# Carbonic anhydrase (PA14_01240) in Pseudomonas aeruginosa

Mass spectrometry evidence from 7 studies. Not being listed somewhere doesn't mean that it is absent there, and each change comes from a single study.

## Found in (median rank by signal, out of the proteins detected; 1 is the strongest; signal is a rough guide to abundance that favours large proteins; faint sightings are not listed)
cultured cells: rank 620 of 2600 (7 studies, 360 to 1700)
pellicle biofilm: rank 1000 of 1800 (1 study)

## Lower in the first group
Pseudomonas aeruginosa UCBPP-PA14 cells in MOPS minimal medium; nutrient-replete growth vs 48 h nitrogen starvation: 2.8× (n=4)